# etfa, Electron transfer flavoprotein subunit alpha in Danio rerio

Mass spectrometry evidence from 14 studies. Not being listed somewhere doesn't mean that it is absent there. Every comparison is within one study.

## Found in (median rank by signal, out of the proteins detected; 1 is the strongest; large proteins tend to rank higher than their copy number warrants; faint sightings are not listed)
ventricle  #63 of 5000 (1 study)
atrium  #100 of 5300 (1 study)
liver  #170 of 3000 (2 studies, 150 to 190)
heart ventricle  #68 of 440 (1 study)
heart atrium  #100 of 830 (1 study)
eye  #250 of 2700 (1 study)
larval trunk  #380 of 5700 (1 study)
sperm  #370 of 4700 (1 study)
PAC2 cells  #550 of 6400 (1 study)
testis  #240 of 1100 (1 study)
endothelial cells  #320 of 2000 (1 study)
embryo  #570 of 1500 (3 studies, 330 to 610)

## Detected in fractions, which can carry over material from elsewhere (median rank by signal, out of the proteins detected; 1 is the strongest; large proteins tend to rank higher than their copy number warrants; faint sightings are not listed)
heart ventricle, half-decellularized extracellular matrix  #91 of 370 (1 study)
skeletal muscle, mitochondria  #210 of 1100 (1 study)
retina photoreceptors, outer segments  #280 of 1000 (1 study)

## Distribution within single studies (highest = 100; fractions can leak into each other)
fractions of heart ventricle: whole 100, half-decellularized extracellular matrix 72, decellularized extracellular matrix 48

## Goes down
bbs1 knockout vs wild type — whole eyes of adult zebrafish — 1.5× (n=4)